## Zymomonas mobilis ZMO0905, Periplasmic glucan biosynthesis protein MdoG

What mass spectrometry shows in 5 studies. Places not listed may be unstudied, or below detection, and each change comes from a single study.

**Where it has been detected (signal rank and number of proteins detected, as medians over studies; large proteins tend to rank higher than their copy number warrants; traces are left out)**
cultured cells	rank 250 of 1500 (5 studies, 180 to 320)

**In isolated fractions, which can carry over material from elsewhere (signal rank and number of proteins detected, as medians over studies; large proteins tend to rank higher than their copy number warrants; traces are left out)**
cultured cells, culture medium	rank 66 of 1200 (1 study)

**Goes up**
cellobiose-adapted growth vs glucose growth — cell pellets of Zymomonas mobilis ZM4 expressing Caulobacter crescentus glycosyl hydrolase GH3 — 2.7x (n=3)
aerobic vs anaerobic growth, rich medium, growth phase — Zymomonas mobilis ZM4 cells grown in rich medium with glucose — 1.6x (n=3)
aerobic vs anaerobic growth, rich medium, stationary phase — Zymomonas mobilis ZM4 cells grown in rich medium with glucose — 1.7x (n=3)